# Protein changes in human HFF-1 fibroblasts 6 hours after monkeypox virus infection

Human HFF-1 foreskin fibroblasts were infected with a clinical monkeypox virus isolate at a multiplicity of infection of 3 and compared with mock-infected cells harvested at the same time, 6 hours later. Whole-cell proteomes were measured by label-free mass spectrometry. Monkeypox virus is an orthopoxvirus that carries many genes for countering host innate immunity, including interferon responses.

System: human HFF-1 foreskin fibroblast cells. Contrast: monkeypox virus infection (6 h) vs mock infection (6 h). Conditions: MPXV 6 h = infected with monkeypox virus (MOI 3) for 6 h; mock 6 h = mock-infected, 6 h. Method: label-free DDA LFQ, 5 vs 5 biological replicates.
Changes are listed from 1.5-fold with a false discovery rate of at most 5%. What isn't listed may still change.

Of 3116 proteins compared, none was higher and 1 lower in “MPXV 6 h” than in “mock 6 h”.

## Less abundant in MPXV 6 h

| gene | protein | fold | same direction in | q |
| --- | --- | --- | --- | --- |
| IFIT5 | Interferon-induced protein with tetratricopeptide repeats 5 | 3.2× | 5/5 | 0.003 |

At this early time point IFIT5, an interferon-induced protein with tetratricopeptide repeats that binds viral and cellular RNA, is about 3-fold lower in infected cells.